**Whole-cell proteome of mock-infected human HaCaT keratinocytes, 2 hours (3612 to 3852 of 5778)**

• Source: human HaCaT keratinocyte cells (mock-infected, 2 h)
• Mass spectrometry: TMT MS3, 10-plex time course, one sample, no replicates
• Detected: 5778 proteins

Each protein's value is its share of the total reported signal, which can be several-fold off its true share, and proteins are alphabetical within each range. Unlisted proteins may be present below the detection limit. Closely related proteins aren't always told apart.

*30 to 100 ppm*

| Gene | Protein name |
| --- | --- |
| ACACB | Acetyl-CoA carboxylase 2 |
| ACSL1 | Long-chain-fatty-acid--CoA ligase 1 |
| ADD1 | Alpha-adducin |
| ADGRE5 | Adhesion G protein-coupled receptor E5 |
| AGRN | Agrin |
| AIFM2 | Ferroptosis suppressor protein 1 |
| AK1 | Adenylate kinase isoenzyme 1 |
| ANAPC4 | Anaphase-promoting complex subunit 4 |
| APC | Adenomatous polyposis coli protein |
| ARF3 | ADP-ribosylation factor 3 |
| ARHGEF12 | Rho guanine nucleotide exchange factor 12 |
| ARL6 | ADP-ribosylation factor-like protein 6 |
| ARMC10 | Armadillo repeat-containing protein 10 |
| ATAD5 | ATPase family AAA domain-containing protein 5 |
| ATE1 | Arginyl-tRNA--protein transferase 1 |
| ATPAF1 | ATP synthase mitochondrial F1 complex assembly factor 1 |
| BAG6 | Large proline-rich protein BAG6 |
| BAX | Apoptosis regulator BAX |
| BCL9L | B-cell CLL/lymphoma 9-like protein |
| BRD2 | Bromodomain-containing protein 2 |
| BUB1 | Mitotic checkpoint serine/threonine-protein kinase BUB1 |
| C7orf25 | UPF0415 protein C7orf25 |
| CAMSAP3 | Calmodulin-regulated spectrin-associated protein 3 |
| CARD10 | Caspase recruitment domain-containing protein 10 |
| CARNMT1 | Carnosine N-methyltransferase |
| CBFB | Core-binding factor subunit beta |
| CBL | E3 ubiquitin-protein ligase CBL |
| CCDC137 | Coiled-coil domain-containing protein 137 |
| CCDC9 | Coiled-coil domain-containing protein 9 |
| CCNL1 | Cyclin-L1 |
| CCS | Copper chaperone for superoxide dismutase |
| CDC20 | Cell division cycle protein 20 homolog |
| CDC23 | Cell division cycle protein 23 homolog |
| CDC42BPA | Serine/threonine-protein kinase MRCK alpha |
| CDK9 | Cyclin-dependent kinase 9 |
| CENPV | Centromere protein V |
| CEP250 | Centrosome-associated protein CEP250 |
| CERS2 | Ceramide synthase 2 |
| CHEK2 | Serine/threonine-protein kinase Chk2 |
| CHMP4C | Charged multivesicular body protein 4c |
| CHTF18 | Chromosome transmission fidelity protein 18 homolog |
| CLDN7 | Claudin-7 |
| CLEC3B | Tetranectin |
| COA6 | Cytochrome c oxidase assembly factor 6 homolog |
| COQ8A | Atypical kinase COQ8A, mitochondrial |
| CROCC | Rootletin |
| CUTC | Copper homeostasis protein cutC homolog |
| CYP20A1 | Cytochrome P450 20A1 |
| CYRIB | CYFIP-related Rac1 interactor B |
| DAG1 | Dystroglycan 1 |
| DCUN1D5 | DCN1-like protein 5 |
| DDX55 | ATP-dependent RNA helicase DDX55 |
| DNAAF2 | Protein kintoun |
| DNAJA3 | DnaJ homolog subfamily A member 3, mitochondrial |
| DPH6 | Diphthine--ammonia ligase |
| EFNB2 | Ephrin-B2 |
| EIF2B5 | Translation initiation factor eIF2B subunit epsilon |
| EIPR1 | EARP and GARP complex-interacting protein 1 |
| EMC7 | Endoplasmic reticulum membrane protein complex subunit 7 |
| EMSY | BRCA2-interacting transcriptional repressor EMSY |
| ERBB2 | Receptor tyrosine-protein kinase erbB-2 |
| ESYT2 | Extended synaptotagmin-2 |
| EXPH5 | Exophilin-5 |
| EZH2 | Histone-lysine N-methyltransferase EZH2 |
| FAM120C | Constitutive coactivator of PPAR-gamma-like protein 2 |
| FARS2 | Phenylalanine--tRNA ligase, mitochondrial |
| FEM1B | Protein fem-1 homolog B |
| FGD6 | FYVE, RhoGEF and PH domain-containing protein 6 |
| FUNDC2 | FUN14 domain-containing protein 2 |
| GABARAPL1 | Gamma-aminobutyric acid receptor-associated protein-like 1 |
| GDAP1 | Ganglioside-induced differentiation-associated protein 1 |
| GGA3 | ADP-ribosylation factor-binding protein GGA3 |
| GLRX5 | Glutaredoxin-related protein 5, mitochondrial |
| GLTP | Glycolipid transfer protein |
| GNPDA2 | Glucosamine-6-phosphate deaminase 2 |
| GPS2 | G protein pathway suppressor 2 |
| GRHPR | Glyoxylate reductase/hydroxypyruvate reductase |
| GSPT2 | Eukaryotic peptide chain release factor GTP-binding subunit ERF3B |
| HAGH | Hydroxyacylglutathione hydrolase, mitochondrial |
| HAUS2 | HAUS augmin-like complex subunit 2 |
| HAUS4 | HAUS augmin-like complex subunit 4 |
| HEATR5A | HEAT repeat-containing protein 5A |
| HEATR6 | HEAT repeat-containing protein 6 |
| IFFO2 | Intermediate filament family orphan 2 |
| IFT52 | Intraflagellar transport protein 52 homolog |
| INAVA | Innate immunity activator protein |
| INTS10 | Integrator complex subunit 10 |
| IQGAP3 | Ras GTPase-activating-like protein IQGAP3 |
| IRF2BP2 | Interferon regulatory factor 2-binding protein 2 |
| JMJD6 | Bifunctional arginine demethylase and lysyl-hydroxylase JMJD6 |
| KGD4 | Alpha-ketoglutarate dehydrogenase component 4 |
| KIF13A | Kinesin-like protein KIF13A |
| KLHDC4 | Kelch domain-containing protein 4 |
| LDLRAP1 | Low density lipoprotein receptor adapter protein 1 |
| LPCAT1 | Lysophosphatidylcholine acyltransferase 1 |
| LRR1 | Leucine-rich repeat protein 1 |
| LRRC8A | Volume-regulated anion channel subunit LRRC8A |
| LSM14B | Protein LSM14 homolog B |
| MADD | MAP kinase-activating death domain protein |
| MALT1 | Mucosa-associated lymphoid tissue lymphoma translocation protein 1 |
| MASTL | Serine/threonine-protein kinase greatwall |
| MED12 | Mediator of RNA polymerase II transcription subunit 12 |
| MED27 | Mediator of RNA polymerase II transcription subunit 27 |
| MELK | Maternal embryonic leucine zipper kinase |
| METTL1 | tRNA (guanine-N(7)-)-methyltransferase |
| METTL14 | N(6)-adenosine-methyltransferase non-catalytic subunit METTL14 |
| MLLT1 | Protein ENL |
| MOB2 | MOB kinase activator 2 |
| MRPL42 | Large ribosomal subunit protein mL42 |
| MRPL57 | Large ribosomal subunit protein mL63 |
| MSTO1 | Protein misato homolog 1 |
| MTOR | Serine/threonine-protein kinase mTOR |
| NAB2 | NGFI-A-binding protein 2 |
| NABP2 | SOSS complex subunit B1 |
| NADK2 | NAD kinase 2, mitochondrial |
| NAPG | Gamma-soluble NSF attachment protein |
| NDUFA6 | NADH dehydrogenase [ubiquinone] 1 alpha subcomplex subunit 6 |
| NDUFB7 | NADH dehydrogenase [ubiquinone] 1 beta subcomplex subunit 7 |
| NFIC | Nuclear factor 1 C-type |
| NFX1 | Transcriptional repressor NF-X1 |
| NFYC | Nuclear transcription factor Y subunit gamma |
| NGLY1 | Peptide-N(4)-(N-acetyl-beta-glucosaminyl)asparagine amidase |
| NLE1 | Notchless protein homolog 1 |
| NME1 | Nucleoside diphosphate kinase A |
| NOA1 | Nitric oxide-associated protein 1 |
| NOS1AP | Carboxyl-terminal PDZ ligand of neuronal nitric oxide synthase protein |
| NRAS | GTPase NRas |
| NT5C3B | 7-methylguanosine phosphate-specific 5'-nucleotidase |
| NT5E | 5'-nucleotidase |
| NTPCR | Cancer-related nucleoside-triphosphatase |
| NUDT12 | NAD-capped RNA hydrolase NUDT12 |
| ODF2 | Outer dense fiber protein 2 |
| OIP5 | Protein Mis18-beta |
| OSGEP | tRNA N6-adenosine threonylcarbamoyltransferase |
| PAPOLG | Poly(A) polymerase gamma |
| PATJ | InaD-like protein |
| PCYT2 | Ethanolamine-phosphate cytidylyltransferase |
| PDLIM2 | PDZ and LIM domain protein 2 |
| PELP1 | Proline-, glutamic acid- and leucine-rich protein 1 |
| PHF10 | PHD finger protein 10 |
| PHLDA3 | Pleckstrin homology-like domain family A member 3 |
| PIBF1 | Progesterone-induced-blocking factor 1 |
| PIK3C3 | Phosphatidylinositol 3-kinase catalytic subunit type 3 |
| PKMYT1 | Membrane-associated tyrosine- and threonine-specific cdc2-inhibitory kinase |
| PLD1 | Phospholipase D1 |
| PLEKHA1 | Pleckstrin homology domain-containing family A member 1 |
| PLEKHA5 | Pleckstrin homology domain-containing family A member 5 |
| PMS1 | PMS1 protein homolog 1 |
| PMS2 | Mismatch repair endonuclease PMS2 |
| PNPO | Pyridoxine-5'-phosphate oxidase |
| POGLUT1 | Protein O-glucosyltransferase 1 |
| POLE | DNA polymerase epsilon catalytic subunit A |
| POLR1F | DNA-directed RNA polymerase I subunit RPA43 |
| POLR2M | DNA-directed RNA polymerase II subunit GRINL1A |
| POM121 | Nuclear envelope pore membrane protein POM 121 |
| PPCS | Phosphopantothenate--cysteine ligase |
| PPIP5K1 | Inositol hexakisphosphate and diphosphoinositol-pentakisphosphate kinase 1 |
| PPP1R13B | Apoptosis-stimulating of p53 protein 1 |
| PPP1R9A | Neurabin-1 |
| PPP2R5C | Serine/threonine-protein phosphatase 2A 56 kDa regulatory subunit gamma isoform |
| PRSS23 | Serine protease 23 |
| PSME4 | Proteasome activator complex subunit 4 |
| PSPH | Phosphoserine phosphatase |
| PTER | N-acetyltaurine hydrolase |
| PTPN6 | Tyrosine-protein phosphatase non-receptor type 6 |
| PTPN9 | Tyrosine-protein phosphatase non-receptor type 9 |
| PYCR1 | Pyrroline-5-carboxylate reductase 1, mitochondrial |
| RAB27A | Ras-related protein Rab-27A |
| RAB34 | Ras-related protein Rab-34 |
| RABGAP1L | Rab GTPase-activating protein 1-like |
| RABGEF1 | Rab5 GDP/GTP exchange factor |
| RABL3 | Rab-like protein 3 |
| RASA1 | Ras GTPase-activating protein 1 |
| RHOD | Rho-related GTP-binding protein RhoD |
| RIOX1 | Ribosomal oxygenase 1 |
| RNF167 | E3 ubiquitin-protein ligase RNF167 |
| RNPC3 | RNA-binding region-containing protein 3 |
| RPIA | Ribose-5-phosphate isomerase |
| RPL26L1 | Ribosomal protein uL24-like |
| RPL36A | Large ribosomal subunit protein eL42 |
| RPS26 | Small ribosomal subunit protein eS26 |
| RPS6KA5 | Ribosomal protein S6 kinase alpha-5 |
| RTN4IP1 | NAD(P)H oxidoreductase RTN4IP1, mitochondrial |
| RXRB | Retinoic acid receptor RXR-beta |
| SAP130 | Histone deacetylase complex subunit SAP130 |
| SARS2 | Serine--tRNA ligase, mitochondrial |
| SEMA4B | Semaphorin-4B |
| SETDB1 | Histone-lysine N-methyltransferase SETDB1 |
| SFXN3 | Sideroflexin-3 |
| SGF29 | SAGA-associated factor 29 |
| SH3PXD2B | SH3 and PX domain-containing protein 2B |
| SINHCAF | SIN3-HDAC complex-associated factor |
| SLX9 | Ribosome biogenesis protein SLX9 homolog |
| SNX4 | Sorting nexin-4 |
| SOAT1 | Sterol O-acyltransferase 1 |
| SPATS2 | Spermatogenesis-associated serine-rich protein 2 |
| SPRR1B | Cornifin-B |
| SRR | Serine racemase |
| SSR2 | Translocon-associated protein subunit beta |
| STAT5B | Signal transducer and activator of transcription 5B |
| STX7 | Syntaxin-7 |
| SUGP2 | SURP and G-patch domain-containing protein 2 |
| SUPT4H1 | Transcription elongation factor SPT4 |
| TAOK2 | Serine/threonine-protein kinase TAO2 |
| TAP1 | Antigen peptide transporter 1 |
| TARBP2 | RISC-loading complex subunit TARBP2 |
| TBC1D15 | TBC1 domain family member 15 |
| TENT4B | Terminal nucleotidyltransferase 4B |
| THEM4 | Acyl-coenzyme A thioesterase THEM4 |
| THNSL1 | Threonine synthase-like 1 |
| TIMELESS | Protein timeless homolog |
| TLE3 | Transducin-like enhancer protein 3 |
| TMEM109 | Voltage-gated monoatomic cation channel TMEM109 |
| TMEM165 | Putative divalent cation/proton antiporter TMEM165 |
| TMEM181 | Transmembrane protein 181 |
| TMEM70 | Transmembrane protein 70, mitochondrial |
| TNFAIP8 | Tumor necrosis factor alpha-induced protein 8 |
| TOMM40 | Mitochondrial import receptor subunit TOM40 homolog |
| TOMM6 | Mitochondrial import receptor subunit TOM6 homolog |
| TPRKB | EKC/KEOPS complex subunit TPRKB |
| TRAF2 | TNF receptor-associated factor 2 |
| TRAF7 | E3 ubiquitin-protein ligase TRAF7 |
| TRIM21 | E3 ubiquitin-protein ligase TRIM21 |
| TRMT13 | tRNA:m(4)X modification enzyme TRM13 homolog |
| TSC22D3 | TSC22 domain family protein 3 |
| TTN | Titin |
| TUFT1 | Tuftelin |
| TXN2 | Thioredoxin, mitochondrial |
| TXNL4A | Thioredoxin-like protein 4A |
| UBE2R2 | Ubiquitin-conjugating enzyme E2 R2 |
| UBN1 | Ubinuclein-1 |
| UBQLN4 | Ubiquilin-4 |
| VPS25 | Vacuolar protein-sorting-associated protein 25 |
| VPS41 | Vacuolar protein sorting-associated protein 41 homolog |
| WDFY1 | WD repeat and FYVE domain-containing protein 1 |
| WRNIP1 | ATPase WRNIP1 |
| WWP2 | NEDD4-like E3 ubiquitin-protein ligase WWP2 |
| YEATS2 | YEATS domain-containing protein 2 |
| ZC2HC1A | Zinc finger C2HC domain-containing protein 1A |
| ZC3HAV1L | Zinc finger CCCH-type antiviral protein 1-like |
| ZMYM3 | Zinc finger MYM-type protein 3 |